**Cfap52 – WDR16-like protein in Rattus norvegicus [B1WBL5]**

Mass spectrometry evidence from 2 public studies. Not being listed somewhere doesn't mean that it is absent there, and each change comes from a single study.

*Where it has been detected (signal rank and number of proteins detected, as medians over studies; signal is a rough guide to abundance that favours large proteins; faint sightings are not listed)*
spermatocytes — no. 1400 of 4300 (1 study)
spermatids — no. 1500 of 4200 (1 study)

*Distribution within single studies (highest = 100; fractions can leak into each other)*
testis 100

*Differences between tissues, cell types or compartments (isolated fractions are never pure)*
Rattus norvegicus; testis vs kidney: quantified only in testis (n=4)